Title: Mouse incisor dental epithelium at postnatal day 6: nuclear fraction proteome (control) [1-399 of 1997]

Dental epithelium, which contains the enamel-forming ameloblasts, was isolated from the lower incisors of 6-day-old mouse pups and fractionated into nuclear and cytoplasmic extracts. These control animals carry floxed alleles of Nogo-A (a reticulon-4 isoform) without Cre recombinase.

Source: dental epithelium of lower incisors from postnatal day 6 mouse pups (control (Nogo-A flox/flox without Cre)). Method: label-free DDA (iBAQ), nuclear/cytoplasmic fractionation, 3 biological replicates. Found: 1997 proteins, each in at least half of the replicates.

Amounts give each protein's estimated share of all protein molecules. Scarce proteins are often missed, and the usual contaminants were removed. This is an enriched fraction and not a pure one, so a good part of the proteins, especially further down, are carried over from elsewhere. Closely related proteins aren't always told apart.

Gene	Description	Abundance (ppm)
H4c1	Histone H4	100000
H2ac12/H2aj/H2ac15/…	Histone H2A type 1-H	98000
H2bc4/H2bc18/H2bc9/…	Histone H2B type 1-C/E/G	81000
H3-3a/H3c2/H3c1/…	Histone H3.3	48000
Actg1	Actin, cytoplasmic 2	25000
Anxa5	Annexin A5	17000
H1-2	Histone H1.2	16000
Rplp2	Large ribosomal subunit protein P2	16000
Ppia	Peptidyl-prolyl cis-trans isomerase A	14000
Lgals1	Galectin-1	12000
Calm3/Calm2/Calm1	Calmodulin-3	11000
P4hb	Protein disulfide-isomerase	11000
Ptma	Prothymosin alpha	8500
Calm4	Calmodulin-4	8500
H1-0	Histone H1.0	8200
Fabp5	Fatty acid-binding protein 5	7800
Arhgdia	Rho GDP-dissociation inhibitor 1	7300
Prdx2	Peroxiredoxin-2	7100
Basp1	Brain acid soluble protein 1	6800
Mdh2	Malate dehydrogenase, mitochondrial	6600
Aldoa	Fructose-bisphosphate aldolase A	6400
Ptms	Parathymosin	5800
H2ac20/Hist2h2aa1	Histone H2A type 2-C	5700
Tpi1	Triosephosphate isomerase	5400
Hspb1	Heat shock protein beta-1	5300
Sod1	Superoxide dismutase [Cu-Zn]	5200
Hnrnpa2b1	Heterogeneous nuclear ribonucleoproteins A2/B1	4900
Hnrnpa3	Heterogeneous nuclear ribonucleoprotein A3	4400
Fth1	Ferritin heavy chain	4300
Pebp1	Phosphatidylethanolamine-binding protein 1	4300
Pfn1	Profilin-1	4000
Prdx1	Peroxiredoxin-1	3900
Pgam1	Phosphoglycerate mutase 1	3900
H1-5	Histone H1.5	3900
Hspa5	Endoplasmic reticulum chaperone BiP	3900
Cd9	CD9 antigen	3600
H1-4	Histone H1.4	3500
Rplp1	Large ribosomal subunit protein P1	3500
Pgrmc1	Membrane-associated progesterone receptor component 1	3300
Sumo2	Small ubiquitin-related modifier 2	3300
Cbx3	Chromobox protein homolog 3	3200
Gapdh	Glyceraldehyde-3-phosphate dehydrogenase	3200
Rps27a/Uba52/Ubb/…	Ubiquitin-ribosomal protein eS31 fusion protein	3100
Ywhaz	14-3-3 protein zeta/delta	3100
Tpt1	Translationally-controlled tumor protein	3100
Oat	Ornithine aminotransferase, mitochondrial	3000
H1-1	Histone H1.1	2900
Nucb1	Nucleobindin-1	2900
Hnrnpab	Heterogeneous nuclear ribonucleoprotein A/B	2800
Marcks	Myristoylated alanine-rich C-kinase substrate	2800
Rab1a	Ras-related protein Rab-1A	2700
Mdh1	Malate dehydrogenase, cytoplasmic	2700
Eno1	Alpha-enolase	2600
H2az2/H2az1	Histone H2A.V	2600
Tpm1	Tropomyosin alpha-1 chain	2600
Cfl1	Cofilin-1	2500
Acta1	Actin, alpha skeletal muscle	2400
Anxa4	Annexin A4	2400
Rcn3	Reticulocalbin-3	2400
Txn	Thioredoxin	2400
Hnrnpd	Heterogeneous nuclear ribonucleoprotein D0	2300
Hnrnpk	Heterogeneous nuclear ribonucleoprotein K	2100
Ranbp1	Ran-specific GTPase-activating protein	2100
Cycs	Cytochrome c, somatic	2100
Pdia3	Protein disulfide-isomerase A3	2000
Calr	Calreticulin	2000
Gsto1	Glutathione S-transferase omega-1	2000
Sfn	14-3-3 protein sigma	1900
Rab11b/Rab11a	Ras-related protein Rab-11B	1800
Prdx6	Peroxiredoxin-6	1800
Hmgb1	High mobility group protein B1	1800
H1-3	Histone H1.3	1700
Marcksl1	MARCKS-related protein	1700
Erp44	Endoplasmic reticulum resident protein 44	1700
Ftl1	Ferritin light chain 1	1600
Hnrnpa1	Heterogeneous nuclear ribonucleoprotein A1	1600
Vdac1	Non-selective voltage-gated ion channel VDAC1	1500
Hspa8	Heat shock cognate 71 kDa protein	1500
Rps14	Small ribosomal subunit protein uS11	1500
Hmgn1	Non-histone chromosomal protein HMG-14	1500
Pgk1	Phosphoglycerate kinase 1	1400
Hmgn2	Non-histone chromosomal protein HMG-17	1400
Txndc12	Thioredoxin domain-containing protein 12	1400
Hba	Hemoglobin subunit alpha	1400
Rps19	Small ribosomal subunit protein eS19	1300
Mydgf	Myeloid-derived growth factor	1300
Hdgf	Hepatoma-derived growth factor	1300
Serpinh1	Serpin H1	1300
Eef1a1	Elongation factor 1-alpha 1	1300
Selenbp1/Selenbp2	Methanethiol oxidase	1300
Rps20	Small ribosomal subunit protein uS10	1300
Arf1/Arf3/Arf2	ADP-ribosylation factor 1	1300
Alpl	Alkaline phosphatase, tissue-nonspecific isozyme	1200
Lamp2	Lysosome-associated membrane glycoprotein 2	1200
Anxa2	Annexin A2	1200
Hspd1	60 kDa heat shock protein, mitochondrial	1200
Atp1a1	Sodium/potassium-transporting ATPase subunit alpha-1	1200
Calb1	Calbindin	1200
Cbx1	Chromobox protein homolog 1	1200
Hnrnpl	Heterogeneous nuclear ribonucleoprotein L	1200
Cyb5a	Cytochrome b5	1200
S100a6	Protein S100-A6	1200
Calu	Calumenin	1200
Rps25	Small ribosomal subunit protein eS25	1200
Ifitm3	Interferon-induced transmembrane protein 3	1200
Ppib	Peptidyl-prolyl cis-trans isomerase B	1200
Rbm3	RNA-binding protein 3	1200
Hnrnph1	Heterogeneous nuclear ribonucleoprotein H	1100
Aldh2	Aldehyde dehydrogenase, mitochondrial	1100
Ca2	Carbonic anhydrase 2	1100
Taldo1	Transaldolase	1100
Ppic	Peptidyl-prolyl cis-trans isomerase C	1100
Amelx	Amelogenin, X isoform	1100
Tpm4	Tropomyosin alpha-4 chain	1100
Tfrc	Transferrin receptor protein 1	1100
Rab7a	Ras-related protein Rab-7a	1100
Apoa1	Apolipoprotein A-I	1100
Tmed10	Transmembrane emp24 domain-containing protein 10	1000
Tuba1a/Tuba1b/Tuba1c/…	Tubulin alpha-1A chain	1000
Dbi	Acyl-CoA-binding protein	1000
Ctsb	Cathepsin B	980
Nucb2	Nucleobindin-2	970
Etfb	Electron transfer flavoprotein subunit beta	970
Khsrp	Far upstream element-binding protein 2	970
Gstp1	Glutathione S-transferase P 1	970
Itgb1	Integrin beta-1	970
Ywhae	14-3-3 protein epsilon	970
Prkcsh	Glucosidase 2 subunit beta	960
Ybx3	Y-box-binding protein 3	960
Rab6a	Ras-related protein Rab-6A	960
Lgals7	Galectin-7	940
Atp5f1b	ATP synthase F(1) complex catalytic subunit beta, mitochondrial	930
Tubb4b/Tubb4a	Tubulin beta-4B chain	930
Canx	Calnexin	930
Txndc17	Thioredoxin domain-containing protein 17	930
Glod4	Glyoxalase domain-containing protein 4	930
Acaa2	3-ketoacyl-CoA thiolase, mitochondrial	930
Srsf3	Serine/arginine-rich splicing factor 3	900
Fkbp10	Peptidyl-prolyl cis-trans isomerase FKBP10	900
Vim	Vimentin	900
Pafah1b2	Platelet-activating factor acetylhydrolase IB subunit alpha2	870
M6pr	Cation-dependent mannose-6-phosphate receptor	870
Atp1b3	Sodium/potassium-transporting ATPase subunit beta-3	850
Ctsd	Cathepsin D	840
Slc25a3	Solute carrier family 25 member 3	830
Epdr1	Mammalian ependymin-related protein 1	830
Ppp1r2	Protein phosphatase inhibitor 2	830
Prdx4	Peroxiredoxin-4	810
Rpl27	Large ribosomal subunit protein eL27	810
Fau	Ubiquitin-like FUBI-ribosomal protein eS30 fusion protein	800
Hsp90b1	Endoplasmin	790
Rhoa	Transforming protein RhoA	790
Lgals3	Galectin-3	780
Cotl1	Coactosin-like protein	770
Pdia6	Protein disulfide-isomerase A6	760
Hsp90ab1	Heat shock protein HSP 90-beta	760
Cnpy2	Protein canopy homolog 2	750
Rps16	Small ribosomal subunit protein uS9	750
Etfa	Electron transfer flavoprotein subunit alpha, mitochondrial	740
Prdx5	Peroxiredoxin-5, mitochondrial	740
Aco2	Aconitate hydratase, mitochondrial	730
Hnrnpc	Heterogeneous nuclear ribonucleoproteins C1/C2	730
St13	Hsc70-interacting protein	730
Arhgdib	Rho GDP-dissociation inhibitor 2	720
Hbb-b1/Hbb-b2	Hemoglobin subunit beta-1	710
Lamp1	Lysosome-associated membrane glycoprotein 1	700
Fkbp1a	Peptidyl-prolyl cis-trans isomerase FKBP1A	690
Gorasp2	Golgi reassembly-stacking protein 2	690
Ak2	Adenylate kinase 2, mitochondrial	680
Elavl1	ELAV-like protein 1	680
Esd	S-formylglutathione hydrolase	670
Crabp2	Cellular retinoic acid-binding protein 2	670
Actn4	Alpha-actinin-4	660
Rbmxl1	RNA binding motif protein, X-linked-like-1	660
S100a10	Protein S100-A10	660
Pabpc1	Polyadenylate-binding protein 1	650
Il1rn	Interleukin-1 receptor antagonist protein	650
Acp5	Tartrate-resistant acid phosphatase type 5	640
Rab5c	Ras-related protein Rab-5C	640
Ube2l3	Ubiquitin-conjugating enzyme E2 L3	640
Ckb	Creatine kinase B-type	640
Tagln2	Transgelin-2	640
Nsfl1c	NSFL1 cofactor p47	630
Rpl12	Large ribosomal subunit protein uL11	630
Cyb5b	Cytochrome b5 type B	620
Slc24a4	Sodium/potassium/calcium exchanger 4	610
Ybx1	Y-box-binding protein 1	600
Tst	Thiosulfate sulfurtransferase	600
Anxa1	Annexin A1	590
Rpsa	Small ribosomal subunit protein uS2	590
S100a11	Protein S100-A11	590
Pgrmc2	Membrane-associated progesterone receptor component 2	590
Pdcd6	Programmed cell death protein 6	590
Pcyox1	Prenylcysteine oxidase 1	580
Fkbp7	Peptidyl-prolyl cis-trans isomerase FKBP7	580
Clic1	Chloride intracellular channel protein 1	580
Dazap1	DAZ-associated protein 1	580
Srsf1	Serine/arginine-rich splicing factor 1	580
Park7	Parkinson disease protein 7 homolog	570
Nucks1	Nuclear ubiquitous casein and cyclin-dependent kinase substrate 1	570
Gsn	Gelsolin	570
Hspa9	Stress-70 protein, mitochondrial	560
Pfn2	Profilin-2	550
Cs	Citrate synthase, mitochondrial	550
Ctsz	Cathepsin Z	550
Sfpq	Splicing factor, proline- and glutamine-rich	550
Pdap1	28 kDa heat- and acid-stable phosphoprotein	550
Pycard	Apoptosis-associated speck-like protein containing a CARD	550
Slc25a4	ADP/ATP translocase 1	540
Vcp	Transitional endoplasmic reticulum ATPase	540
Tmx1	Thioredoxin-related transmembrane protein 1	540
Snrpd2	Small nuclear ribonucleoprotein Sm D2	530
Cd44	CD44 antigen	530
Tpm3	Tropomyosin alpha-3 chain	530
Npm1	Nucleophosmin	520
Atp5if1	ATPase inhibitor, mitochondrial	520
Sod2	Superoxide dismutase [Mn], mitochondrial	520
Hnrnpf	Heterogeneous nuclear ribonucleoprotein F	510
Scamp2	Secretory carrier-associated membrane protein 2	510
Ddah2	Putative hydrolase DDAH2	510
Rpl29	Large ribosomal subunit protein eL29	510
Akr1a1	Aldo-keto reductase family 1 member A1	510
Rab2a	Ras-related protein Rab-2A	510
Tpd52	Tumor protein D52	500
Cd63	CD63 antigen	500
Tardbp	TAR DNA-binding protein 43	500
Hnrnpu	Heterogeneous nuclear ribonucleoprotein U	490
Hspa4	Heat shock 70 kDa protein 4	490
Alyref/Alyref2	THO complex subunit 4	490
Ptbp1	Polypyrimidine tract-binding protein 1	490
Txndc5	Thioredoxin domain-containing protein 5	480
Serbp1	SERPINE1 mRNA-binding protein 1	480
Abracl	Costars family protein ABRACL	480
Fabp4	Fatty acid-binding protein, adipocyte	480
Btf3l4	Transcription factor BTF3 homolog 4	470
Tmsb4x	Thymosin beta-4	470
Rab14	Ras-related protein Rab-14	470
Scarb2	Lysosome membrane protein 2	470
Cyb5r3	NADH-cytochrome b5 reductase 3	470
Pdcd5	Programmed cell death protein 5	470
Ctsa	Lysosomal protective protein	460
Ldhb	L-lactate dehydrogenase B chain	450
Anxa6	Annexin A6	450
Ca13	Carbonic anhydrase 13	450
Ywhab	14-3-3 protein beta/alpha	450
Fubp1	Far upstream element-binding protein 1	450
Atp1b1	Sodium/potassium-transporting ATPase subunit beta-1	450
Apmap	Adipocyte plasma membrane-associated protein	450
Rpl38	Large ribosomal subunit protein eL38	450
Erh	Enhancer of rudimentary homolog	450
Dnajc5	DnaJ homolog subfamily C member 5	450
Rps26	Small ribosomal subunit protein eS26	440
Rcn1	Reticulocalbin-1	440
Atp5f1d	ATP synthase F(1) complex subunit delta, mitochondrial	440
Txnl1	Thioredoxin-like protein 1	430
Rps27	Small ribosomal subunit protein eS27	430
Hmgb2	High mobility group protein B2	420
Tubb5	Tubulin beta-5 chain	420
Crk	Adapter molecule crk	420
Rps18	Small ribosomal subunit protein uS13	410
Rap1b	Ras-related protein Rap-1b	410
Rpl23a	Large ribosomal subunit protein uL23	410
Snrpd3	Small nuclear ribonucleoprotein Sm D3	410
Ssr4	Translocon-associated protein subunit delta	410
Postn	Periostin	410
Vamp3/Vamp2	Vesicle-associated membrane protein 3	400
Dbnl	Drebrin-like protein	400
Tf	Serotransferrin	400
Gstm1	Glutathione S-transferase Mu 1	400
Bsg	Basigin	400
Hmga1	High mobility group protein HMG-I/HMG-Y	390
Mbnl1	Muscleblind-like protein 1	390
Gyg1	Glycogenin-1	390
Lmna	Prelamin-A/C	390
Mpst	3-mercaptopyruvate sulfurtransferase	390
Lsm3	U6 snRNA-associated Sm-like protein LSm3	390
Actl6a	Actin-like protein 6A	390
Pabpn1	Polyadenylate-binding protein 2	390
Ncam1	Neural cell adhesion molecule 1	380
Dmkn	Dermokine	380
Rpl14	Large ribosomal subunit protein eL14	380
Tollip	Toll-interacting protein	380
Eif5a/Eif5a2	Eukaryotic translation initiation factor 5A-1	380
Gdi2	Rab GDP dissociation inhibitor beta	380
Cmpk1	UMP-CMP kinase	380
Zmpste24	CAAX prenyl protease 1 homolog	370
Gap43	Neuromodulin	370
Snap23	Synaptosomal-associated protein 23	370
Spp1	Osteopontin	370
Rps10	Small ribosomal subunit protein eS10	370
Impa1	Inositol monophosphatase 1	370
Suox	Sulfite oxidase, mitochondrial	370
Smap	Small acidic protein	370
Myl6	Myosin light polypeptide 6	360
Got2	Aspartate aminotransferase, mitochondrial	360
Ogn	Mimecan	360
Prep	Prolyl endopeptidase	360
Rpl28	Large ribosomal subunit protein eL28	360
Rps11	Small ribosomal subunit protein uS17	360
Gaa	Lysosomal alpha-glucosidase	360
Scamp1	Secretory carrier-associated membrane protein 1	350
Tspan9	Tetraspanin-9	350
Ldha	L-lactate dehydrogenase A chain	350
Sdhb	Succinate dehydrogenase [ubiquinone] iron-sulfur subunit, mitochondrial	350
Cttn	Src substrate cortactin	350
Flna	Filamin-A	350
Rps17	Small ribosomal subunit protein eS17	350
Pdia4	Protein disulfide-isomerase A4	340
Hspe1	10 kDa heat shock protein, mitochondrial	340
Sh3bgrl3	SH3 domain-binding glutamic acid-rich-like protein 3	340
Cap1	Adenylyl cyclase-associated protein 1	340
Rpl13	Large ribosomal subunit protein eL13	340
Tmsb10	Thymosin beta-10	340
Ak1	Adenylate kinase isoenzyme 1	340
Ahcy	Adenosylhomocysteinase	340
Fus	RNA-binding protein FUS	340
Rpl35	Large ribosomal subunit protein uL29	330
Nme2	Nucleoside diphosphate kinase B	330
Gnb1	Guanine nucleotide-binding protein G(I)/G(S)/G(T) subunit beta-1	330
Ppa1	Inorganic pyrophosphatase	330
Rbp1	Retinol-binding protein 1	330
Ywhaq	14-3-3 protein theta	330
Ckmt1	Creatine kinase U-type, mitochondrial	330
Rab1b	Ras-related protein Rab-1B	330
Atp6v1g1	V-type proton ATPase subunit G 1	320
Sub1	Activated RNA polymerase II transcriptional coactivator p15	320
Hyou1	Hypoxia up-regulated protein 1	320
Oxct1	Succinyl-CoA:3-ketoacid coenzyme A transferase 1, mitochondrial	320
Idh3a	Isocitrate dehydrogenase [NAD] subunit alpha, mitochondrial	320
Btf3	Transcription factor BTF3	320
Tmed9	Transmembrane emp24 domain-containing protein 9	320
Ywhah	14-3-3 protein eta	320
Puf60	Poly(U)-binding-splicing factor PUF60	310
Hnrnpa0	Heterogeneous nuclear ribonucleoprotein A0	310
Got1	Aspartate aminotransferase, cytoplasmic	310
Phpt1	14 kDa phosphohistidine phosphatase	310
Rbp2	Retinol-binding protein 2	310
Gja1	Gap junction alpha-1 protein	310
Rrbp1	Ribosome-binding protein 1	310
Uqcrc1	Cytochrome b-c1 complex subunit 1, mitochondrial	310
Rpl26	Large ribosomal subunit protein uL24	310
Uba1	Ubiquitin-like modifier-activating enzyme 1	300
Entpd1	Ectonucleoside triphosphate diphosphohydrolase 1	300
Tomm22	Mitochondrial import receptor subunit TOM22 homolog	300
Ube2n	Ubiquitin-conjugating enzyme E2 N	300
Set	Protein SET	300
Iqgap1	Ras GTPase-activating-like protein IQGAP1	300
Skp1	S-phase kinase-associated protein 1	300
Cast	Calpastatin	300
Snrpd1	Small nuclear ribonucleoprotein Sm D1	300
Gss	Glutathione synthetase	300
Cnpy4	Protein canopy homolog 4	300
Psmb6	Proteasome subunit beta type-6	300
Eef1d	Elongation factor 1-delta	290
Itgav	Integrin alpha-V	290
Tmpo	Lamina-associated polypeptide 2, isoforms beta/delta/epsilon/gamma	290
Raly	RNA-binding protein Raly	290
Cav1	Caveolin-1	290
Sri	Sorcin	290
Lasp1	LIM and SH3 domain protein 1	290
Akr1b1	Aldo-keto reductase family 1 member B1	290
Eef1b	Elongation factor 1-beta	280
Crabp1	Cellular retinoic acid-binding protein 1	280
Psma7/Psma8	Proteasome subunit alpha type-7	280
Bcam	Basal cell adhesion molecule	280
Clu	Clusterin	280
Fam25a	Protein FAM25A	270
U2af2	Splicing factor U2AF 65 kDa subunit	270
Pls3	Plastin-3	270
Ptgr2	Prostaglandin reductase 2	270
Macroh2a1	Core histone macro-H2A.1	270
Glo1	Lactoylglutathione lyase	270
Ganab	Neutral alpha-glucosidase AB	270
Atp5f1a	ATP synthase F(1) complex subunit alpha, mitochondrial	270
Capzb	F-actin-capping protein subunit beta	270
Anxa7	Annexin A7	270
Tpbg	Trophoblast glycoprotein	270
Serpinb1a	Leukocyte elastase inhibitor A	260
Apoe	Apolipoprotein E	260
Hyi	Putative hydroxypyruvate isomerase	260
Ncl	Nucleolin	260
Anxa8	Annexin A8	260
Clta	Clathrin light chain A	260
Epb41l3	Band 4.1-like protein 3	260
Capg	Macrophage-capping protein	260
Ethe1	Persulfide dioxygenase ETHE1, mitochondrial	260
Rps5	Small ribosomal subunit protein uS7	260
Rps3a	Small ribosomal subunit protein eS1	250
Arl8b	ADP-ribosylation factor-like protein 8B	250
Rbbp4	Histone-binding protein RBBP4	250
Tbca	Tubulin-specific chaperone A	250
Stip1	Stress-induced-phosphoprotein 1	250
Vdac2	Non-selective voltage-gated ion channel VDAC2	250
Fkbp9	Peptidyl-prolyl cis-trans isomerase FKBP9	250
Ak3	GTP:AMP phosphotransferase AK3, mitochondrial	250
Msi2	RNA-binding protein Musashi homolog 2	250
Pkm	Pyruvate kinase PKM	240
Ewsr1	RNA-binding protein EWS	240
Ttr	Transthyretin	240

Core and linker histones lead the list, as expected for a nuclear extract, alongside chromatin proteins such as Cbx3 and hnRNPs. Abundant cytoplasmic proteins (annexin A5, cyclophilin A, glycolytic enzymes) and some mitochondrial enzymes are also prominent, so this is a crude nuclear fraction rather than pure nuclei. Lumican, a mesenchymal matrix protein, also ranks high, so the dissected epithelium carries some adjacent tissue.